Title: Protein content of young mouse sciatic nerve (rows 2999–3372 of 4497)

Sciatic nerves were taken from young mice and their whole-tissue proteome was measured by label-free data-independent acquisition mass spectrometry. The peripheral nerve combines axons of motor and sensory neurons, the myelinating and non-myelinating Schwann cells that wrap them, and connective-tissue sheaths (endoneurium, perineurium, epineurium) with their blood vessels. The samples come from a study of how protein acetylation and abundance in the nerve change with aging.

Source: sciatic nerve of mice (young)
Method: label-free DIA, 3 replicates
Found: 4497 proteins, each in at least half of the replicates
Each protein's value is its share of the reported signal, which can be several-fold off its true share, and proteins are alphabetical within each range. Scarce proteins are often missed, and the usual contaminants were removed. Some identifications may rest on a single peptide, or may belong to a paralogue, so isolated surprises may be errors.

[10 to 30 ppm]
Abcg2 (Broad substrate specificity ATP-binding cassette transporter ABCG2)
Abhd16a (Phosphatidylserine lipase ABHD16A)
Acbd3 (Golgi resident protein GCP60)
Acp6 (Lysophosphatidic acid phosphatase type 6)
Adpgk (ADP-dependent glucokinase)
Agap3 (Arf-GAP with GTPase, ANK repeat and PH domain-containing protein 3)
Agfg2 (Arf-GAP domain and FG repeat-containing protein 2)
Agpat3 (1-acyl-sn-glycerol-3-phosphate acyltransferase gamma)
Agt (Angiotensinogen)
Aida (Axin interactor, dorsalization-associated protein)
Akt1s1 (Proline-rich AKT1 substrate 1)
Angptl7 (Angiopoietin-related protein 7)
Ankfy1 (Rabankyrin-5)
Ankrd28 (Serine/threonine-protein phosphatase 6 regulatory ankyrin repeat subunit A)
Appl2 (DCC-interacting protein 13-beta)
Arap1 (Arf-GAP with Rho-GAP domain, ANK repeat and PH domain-containing protein 1)
Arfgap2 (ADP-ribosylation factor GTPase-activating protein 2)
Arfgap3 (ADP-ribosylation factor GTPase-activating protein 3)
Arhgap12 (Rho GTPase-activating protein 12)
Arhgap35 (Rho GTPase-activating protein 35)
Arhgap44 (Rho GTPase-activating protein 44)
Armc6 (Armadillo repeat-containing protein 6)
Armh3 (Armadillo-like helical domain-containing protein 3)
Arrb1 (Beta-arrestin-1)
Atg5 (Autophagy protein 5)
Atp8a2 (Phospholipid-transporting ATPase IB)
Aven (Cell death regulator Aven)
Bax (Apoptosis regulator BAX)
Braf (Serine/threonine-protein kinase B-raf)
C1qc (Complement C1q subcomponent subunit C)
Cabp1 (Calcium-binding protein 1)
Cad (Multifunctional protein CAD)
Cask (Peripheral plasma membrane protein CASK)
Caskin1 (Caskin-1)
Ccar1 (Cell division cycle and apoptosis regulator protein 1)
Ccdc102a (Coiled-coil domain-containing protein 102A)
Ccdc50 (Coiled-coil domain-containing protein 50)
Ccdc9 (Coiled-coil domain-containing protein 9)
Ccdc91 (Coiled-coil domain-containing protein 91)
Ccdc93 (Coiled-coil domain-containing protein 93)
Ccn3 (CCN family member 3)
Cd38 (ADP-ribosyl cyclase/cyclic ADP-ribose hydrolase 1)
Cd5l (CD5 antigen-like)
Cdc5l (Cell division cycle 5-like protein)
Cdh5 (Cadherin-5)
Cdk5rap3 (CDK5 regulatory subunit-associated protein 3)
Ces1 (Liver carboxylesterase 1)
Cfp (Properdin)
Chmp7 (Charged multivesicular body protein 7)
Ciao1 (Probable cytosolic iron-sulfur protein assembly protein CIAO1)
Ciao2b (Cytosolic iron-sulfur assembly component 2B)
Clns1a (Methylosome subunit pICln)
Cnpy3 (Protein canopy homolog 3)
Cntfr (Ciliary neurotrophic factor receptor subunit alpha)
Cntnap2 (Contactin-associated protein-like 2)
Commd5 (COMM domain-containing protein 5)
Commd8 (COMM domain-containing protein 8)
Coro2a (Coronin-2A)
Cpa3 (Mast cell carboxypeptidase A)
Cpe (Carboxypeptidase E)
Cpsf7 (Cleavage and polyadenylation specificity factor subunit 7)
Crppa (D-ribitol-5-phosphate cytidylyltransferase)
Crtc3 (CREB-regulated transcription coactivator 3)
Crybb1 (Beta-crystallin B1)
Crygs (Gamma-crystallin S)
Csnk2a2 (Casein kinase II subunit alpha')
Ctps2 (CTP synthase 2)
Ctss (Cathepsin S)
Cuedc2 (CUE domain-containing protein 2)
Cul5 (Cullin-5)
Cyp20a1 (Cytochrome P450 20A1)
Dcaf8 (DDB1- and CUL4-associated factor 8)
Dcakd (Dephospho-CoA kinase domain-containing protein)
Dctpp1 (dCTP pyrophosphatase 1)
Dcun1d1 (DCN1-like protein 1)
Ddc (Aromatic-L-amino-acid decarboxylase)
Ddhd2 (Triacylglycerol hydrolase DDHD2)
Ddx21 (Nucleolar RNA helicase 2)
Derl1 (Derlin-1)
Dglucy (D-glutamate cyclase, mitochondrial)
Diaph2 (Protein diaphanous homolog 2)
Dip2b (Disco-interacting protein 2 homolog B)
Dkk3 (Dickkopf-related protein 3)
Dnajc5 (DnaJ homolog subfamily C member 5)
Dock10 (Dedicator of cytokinesis protein 10)
Dock11 (Dedicator of cytokinesis protein 11)
Dpp6 (A-type potassium channel modulatory protein DPP6)
Dtymk (Thymidylate kinase)
Dysf (Dysferlin)
Ecpas (Proteasome adapter and scaffold protein ECM29)
Eepd1 (Endonuclease/exonuclease/phosphatase family domain-containing protein 1)
Efl1 (Elongation factor-like GTPase 1)
Eif3l (Eukaryotic translation initiation factor 3 subunit L)
Eif3m (Eukaryotic translation initiation factor 3 subunit M)
Emc1 (ER membrane protein complex subunit 1)
Emc2 (ER membrane protein complex subunit 2)
Emc3 (ER membrane protein complex subunit 3)
Emilin2 (EMILIN-2)
Eml3 (Echinoderm microtubule-associated protein-like 3)
Entpd1 (Ectonucleoside triphosphate diphosphohydrolase 1)
Ephb3/Ephb4 (Ephrin type-B receptor 3)
Erbin (Erbin)
Eri3 (ERI1 exoribonuclease 3)
Erlin1 (Erlin-1)
Exoc2 (Exocyst complex component 2)
Exoc7 (Exocyst complex component 7)
Faah (Fatty-acid amide hydrolase 1)
Fam107b (Protein FAM107B)
Fdft1 (Squalene synthase)
Fgl2 (Fibroleukin)
Filip1 (Filamin-A-interacting protein 1)
Fkbp5 (Peptidyl-prolyl cis-trans isomerase FKBP5)
Fmo2 (Dimethylaniline monooxygenase [N-oxide-forming] 2)
Fmr1 (Fragile X messenger ribonucleoprotein 1)
Frg1 (Protein FRG1)
Fyn (Tyrosine-protein kinase Fyn)
Gab2 (GRB2-associated-binding protein 2)
Galns (N-acetylgalactosamine-6-sulfatase)
Gap43 (Neuromodulin)
Gba1 (Lysosomal acid glucosylceramidase)
Gcat (2-amino-3-ketobutyrate coenzyme A ligase, mitochondrial)
Gcc1 (GRIP and coiled-coil domain-containing protein 1)
Gdap1 (Ganglioside-induced differentiation-associated protein 1)
Gfer (FAD-linked sulfhydryl oxidase ALR)
Ggh (Gamma-glutamyl hydrolase)
Gk (Glycerol kinase)
Golga3 (Golgin subfamily A member 3)
Gpc4 (Glypican-4)
Gpcpd1 (Glycerophosphocholine phosphodiesterase GPCPD1)
Grk2 (Beta-adrenergic receptor kinase 1)
Grsf1 (G-rich sequence factor 1)
Grwd1 (Glutamate-rich WD repeat-containing protein 1)
Gstz1 (Maleylacetoacetate isomerase)
Gusb (Beta-glucuronidase)
H2-K1/H2-D1 (H-2 class I histocompatibility antigen, K-B alpha chain)
Haghl (Hydroxyacylglutathione hydrolase-like protein)
Hectd1 (E3 ubiquitin-protein ligase HECTD1)
Hectd3 (E3 ubiquitin-protein ligase HECTD3)
Herc4 (Probable E3 ubiquitin-protein ligase HERC4)
Hikeshi (Protein Hikeshi)
Hip1r (Huntingtin-interacting protein 1-related protein)
Hmbox1 (Homeobox-containing protein 1)
Hmox1 (Heme oxygenase 1)
Hsdl2 (Hydroxysteroid dehydrogenase-like protein 2)
Htatip2 (Protein HTATIP2)
Huwe1 (E3 ubiquitin-protein ligase HUWE1)
Ier3ip1 (Immediate early response 3-interacting protein 1)
Igkv6-17 (Immunoglobulin kappa chain variable 6-17)
Il16 (Pro-interleukin-16)
Impact (Protein IMPACT)
Itm2b (Integral membrane protein 2B)
Itsn2 (Intersectin-2)
Ivns1abp (Influenza virus NS1A-binding protein homolog)
Katnal1 (Katanin p60 ATPase-containing subunit A-like 1)
Kdsr (3-ketodihydrosphingosine reductase)
Kyat1 (Kynurenine--oxoglutarate transaminase 1)
Lgals9 (Galectin-9)
Lgi1 (Leucine-rich glioma-inactivated protein 1)
Lhpp (Phospholysine phosphohistidine inorganic pyrophosphate phosphatase)
Lman2l (VIP36-like protein)
Lmod1 (Leiomodin-1)
Loxl3 (Lysyl oxidase homolog 3)
Lsm1 (U6 snRNA-associated Sm-like protein LSm1)
Ly6h (Lymphocyte antigen 6H)
Lynx1 (Ly-6/neurotoxin-like protein 1)
Lysmd2 (LysM and putative peptidoglycan-binding domain-containing protein 2)
Macroh2a2 (Core histone macro-H2A.2)
Magi3 (Membrane-associated guanylate kinase, WW and PDZ domain-containing protein 3)
Map2k2 (Dual specificity mitogen-activated protein kinase kinase 2)
Mat1a (S-adenosylmethionine synthase isoform type-1)
Mblac2 (Acyl-coenzyme A thioesterase MBLAC2)
Mboat7 (Membrane-bound acylglycerophosphatidylinositol O-acyltransferase MBOAT7)
Mcee (Methylmalonyl-CoA epimerase, mitochondrial)
Metap1 (Methionine aminopeptidase 1)
Mff (Mitochondrial fission factor)
Mgst3 (Glutathione S-transferase 3, mitochondrial)
Mms19 (MMS19 nucleotide excision repair protein homolog)
Mpzl1 (Myelin protein zero-like protein 1)
Mrc2 (C-type mannose receptor 2)
Mrpl39 (Large ribosomal subunit protein mL39)
Mrpl49 (Large ribosomal subunit protein mL49)
Mrrf (Ribosome-recycling factor, mitochondrial)
Mtmr7 (Phosphatidylinositol-3-phosphate phosphatase MTMR7)
Mtmr9 (Myotubularin-related protein 9)
Mtres1 (Mitochondrial transcription rescue factor 1)
Mturn (Maturin)
Mtx2 (Metaxin-2)
Mup20 (Major urinary protein 20)
Mybbp1a (Myb-binding protein 1A)
Myof (Myoferlin)
Naa50 (N-alpha-acetyltransferase 50)
Nae1 (NEDD8-activating enzyme E1 regulatory subunit)
Nbl1 (Neuroblastoma suppressor of tumorigenicity 1)
Ncbp2 (Nuclear cap-binding protein subunit 2)
Nck2 (Cytoplasmic protein NCK2)
Ncln (BOS complex subunit NCLN)
Nek1 (Serine/threonine-protein kinase Nek1)
Nek9 (Serine/threonine-protein kinase Nek9)
Ngfr (Tumor necrosis factor receptor superfamily member 16)
Nipa1 (Magnesium transporter NIPA1)
Nln (Neurolysin, mitochondrial)
Nmi (N-myc-interactor)
Nmt1 (Glycylpeptide N-tetradecanoyltransferase 1)
Nop58 (Nucleolar protein 58)
Nsun2 (RNA cytosine C(5)-methyltransferase NSUN2)
Nt5c2 (Cytosolic purine 5'-nucleotidase)
Ntan1 (Protein N-terminal asparagine amidohydrolase)
Ntaq1 (Protein N-terminal glutamine amidohydrolase)
Ntrk2 (BDNF/NT-3 growth factors receptor)
Nubp1 (Cytosolic Fe-S cluster assembly factor NUBP1)
Nubp2 (Cytosolic Fe-S cluster assembly factor NUBP2)
Numb (Protein numb homolog)
Nup50 (Nuclear pore complex protein Nup50)
Nup54 (Nuclear pore complex protein Nup54)
Nup98 (Nuclear pore complex protein Nup98-Nup96)
Optn (Optineurin)
Ostc (Oligosaccharyltransferase complex subunit OSTC)
P01723 (Ig lambda-1 chain V region)
P01796 (Ig heavy chain V-III region A4)
P04945 (Ig kappa chain V-VI region NQ2-6.1)
Pawr (PRKC apoptosis WT1 regulator protein)
Pdlim3 (PDZ and LIM domain protein 3)
Pdzd11 (PDZ domain-containing protein 11)
Pelo (Protein pelota homolog)
Pgm3 (Phosphoacetylglucosamine mutase)
Phf5a (PHD finger-like domain-containing protein 5A)
Pitrm1 (Presequence protease, mitochondrial)
Pkig (cAMP-dependent protein kinase inhibitor gamma)
Plod1 (Procollagen-lysine,2-oxoglutarate 5-dioxygenase 1)
Plrg1 (Pleiotropic regulator 1)
Plxnb1 (Plexin-B1)
Pmpca (Mitochondrial-processing peptidase subunit alpha)
Pmpcb (Mitochondrial-processing peptidase subunit beta)
Pmvk (Phosphomevalonate kinase)
Pnkp (Bifunctional polynucleotide phosphatase/kinase)
Pofut2 (GDP-fucose protein O-fucosyltransferase 2)
Polr2i (DNA-directed RNA polymerase II subunit RPB9)
Pon2 (Serum paraoxonase/arylesterase 2)
Ppcdc (Phosphopantothenoylcysteine decarboxylase)
Ppfia3 (Liprin-alpha-3)
Ppm1h (Protein phosphatase 1H)
Ppp1r13b (Apoptosis-stimulating of p53 protein 1)
Ppp1r1a (Protein phosphatase 1 regulatory subunit 1A)
Ppp1r1b (Protein phosphatase 1 regulatory subunit 1B)
Ppp1r21 (Protein phosphatase 1 regulatory subunit 21)
Ppp6r3 (Serine/threonine-protein phosphatase 6 regulatory subunit 3)
Prkcd (Protein kinase C delta type)
Prpf40a (Pre-mRNA-processing factor 40 homolog A)
Prrc1 (Protein PRRC1)
Psmb8 (Proteasome subunit beta type-8)
Psmd10 (26S proteasome non-ATPase regulatory subunit 10)
Ptgfrn (Prostaglandin F2 receptor negative regulator)
Ptp4a2 (Protein tyrosine phosphatase type IVA 2)
Ptpmt1 (Phosphatidylglycerophosphatase and protein-tyrosine phosphatase 1)
Ptpre (Receptor-type tyrosine-protein phosphatase epsilon)
Pycard (Apoptosis-associated speck-like protein containing a CARD)
Pygl (Glycogen phosphorylase, liver form)
Pym1 (Partner of Y14 and mago)
Q8VE95 (UPF0598 protein C8orf82 homolog)
Q8WUR0 (Protein C19orf12 homolog)
Q9CRC3 (UPF0235 protein C15orf40 homolog)
Qprt (Nicotinate-nucleotide pyrophosphorylase [carboxylating])
Rab12 (Ras-related protein Rab-12)
Rac2 (Ras-related C3 botulinum toxin substrate 2)
Rap1gap (Rap1 GTPase-activating protein 1)
Raver1 (Ribonucleoprotein PTB-binding 1)
Rbms1 (RNA-binding motif, single-stranded-interacting protein 1)
Rcan1 (Calcipressin-1)
Rdh11 (Retinol dehydrogenase 11)
Reps1 (RalBP1-associated Eps domain-containing protein 1)
Retn (Resistin)
Rgs10 (Regulator of G-protein signaling 10)
Rgs6 (Regulator of G-protein signaling 6)
Rhobtb3 (Rho-related BTB domain-containing protein 3)
Rhot1 (Mitochondrial Rho GTPase 1)
Ric8a (Chaperone Ric-8A)
Rilpl1 (RILP-like protein 1)
Romo1 (Reactive oxygen species modulator 1)
Rpap3 (RNA polymerase II-associated protein 3)
Rph3a (Rabphilin-3A)
Rpl29 (Large ribosomal subunit protein eL29)
S100a16 (Protein S100-A16)
Saa4 (Serum amyloid A-4 protein)
Sap30bp (SAP30-binding protein)
Sars2 (Serine--tRNA ligase, mitochondrial)
Sash1 (SAM and SH3 domain-containing protein 1)
Sat2 (Thialysine N-epsilon-acetyltransferase)
Sbf1 (Myotubularin-related protein 5)
Scarb2 (Lysosome membrane protein 2)
Scg5 (Neuroendocrine protein 7B2)
Sdc4 (Syndecan-4)
Sdr39u1 (Epimerase family protein SDR39U1)
Sec62 (Translocation protein SEC62)
Secisbp2l (Selenocysteine insertion sequence-binding protein 2-like)
Selenbp2 (Selenium-binding protein 2)
Selenoo (Protein adenylyltransferase SelO, mitochondrial)
Sema7a (Semaphorin-7A)
Serpine2 (Glia-derived nexin)
Sf3b1 (Splicing factor 3B subunit 1)
Sgtb (Small glutamine-rich tetratricopeptide repeat-containing protein beta)
Sh3d19 (SH3 domain-containing protein 19)
Shc1 (SHC-transforming protein 1)
Sirt5 (NAD-dependent protein deacylase sirtuin-5, mitochondrial)
Slc12a4 (Solute carrier family 12 member 4)
Slc38a2 (Sodium-coupled neutral amino acid symporter 2)
Slc9a1 (Sodium/hydrogen exchanger 1)
Smap (Small acidic protein)
Smarca2 (SWI/SNF-related matrix-associated actin-dependent regulator of chromatin subfamily A member 2)
Snap29 (Synaptosomal-associated protein 29)
Snrnp40 (U5 small nuclear ribonucleoprotein 40 kDa protein)
Snrpf (Small nuclear ribonucleoprotein F)
Sowahc (Ankyrin repeat domain-containing protein SOWAHC)
Sox10 (Transcription factor SOX-10)
Sparcl1 (SPARC-like protein 1)
Spast (Spastin)
Sphk2 (Sphingosine kinase 2)
Spryd7 (SPRY domain-containing protein 7)
Sptlc1 (Serine palmitoyltransferase 1)
Srgap2 (SLIT-ROBO Rho GTPase-activating protein 2)
Srl (Sarcalumenin)
Srp54 (Signal recognition particle subunit SRP54)
Srp68 (Signal recognition particle subunit SRP68)
Ssbp1 (Single-stranded DNA-binding protein, mitochondrial)
Stab1 (Stabilin-1)
Stk38l (Serine/threonine-protein kinase 38-like)
Stx6 (Syntaxin-6)
Sun2 (SUN domain-containing protein 2)
Svil (Supervillin)
Swi5 (DNA repair protein SWI5 homolog)
Syap1 (Synapse-associated protein 1)
Syngr3 (Synaptogyrin-3)
Syt2 (Synaptotagmin-2)
Syt5 (Synaptotagmin-5)
Tab1 (TGF-beta-activated kinase 1 and MAP3K7-binding protein 1)
Taok1 (Serine/threonine-protein kinase TAO1)
Tax1bp1 (Tax1-binding protein 1 homolog)
Tbc1d13 (TBC1 domain family member 13)
Tcn2 (Transcobalamin-2)
Tdrkh (Tudor and KH domain-containing protein)
Tdrp (Testis development-related protein)
Th (Tyrosine 3-monooxygenase)
Them6 (Protein THEM6)
Thtpa (Thiamine-triphosphatase)
Thumpd1 (THUMP domain-containing protein 1)
Thyn1 (Thymocyte nuclear protein 1)
Timm17b (Mitochondrial import inner membrane translocase subunit Tim17-B)
Timm50 (Mitochondrial import inner membrane translocase subunit TIM50)
Tm7sf2 (Delta(14)-sterol reductase TM7SF2)
Tm9sf2 (Transmembrane 9 superfamily member 2)
Tmed4 (Transmembrane emp24 domain-containing protein 4)
Tmed5 (Transmembrane emp24 domain-containing protein 5)
Tmem11 (Transmembrane protein 11, mitochondrial)
Tmem126a (Transmembrane protein 126A)
Tmem201 (Transmembrane protein 201)
Tmx2 (Thioredoxin-related transmembrane protein 2)
Tpmt (Thiopurine S-methyltransferase)
Tprkb (EKC/KEOPS complex subunit Tprkb)
Trappc5 (Trafficking protein particle complex subunit 5)
Trim36 (E3 ubiquitin-protein ligase Trim36)
Txlna (Alpha-taxilin)
Ubap2 (Ubiquitin-associated protein 2)
Ube2a (Ubiquitin-conjugating enzyme E2 A)
Ube2g1 (Ubiquitin-conjugating enzyme E2 G1)
Ubtd2/Ubtd1 (Ubiquitin domain-containing protein 2)
Ubxn7 (UBX domain-containing protein 7)
Umps (Uridine 5'-monophosphate synthase)
Vps45 (Vacuolar protein sorting-associated protein 45)
Wipf3 (WAS/WASL-interacting protein family member 3)
Wipi2 (WD repeat domain phosphoinositide-interacting protein 2)
Xpo7 (Exportin-7)
Ythdf3 (YTH domain-containing family protein 3)
Znf185 (Zinc finger protein 185)
Znf512 (Zinc finger protein 512)
Zpr1 (Zinc finger protein ZPR1)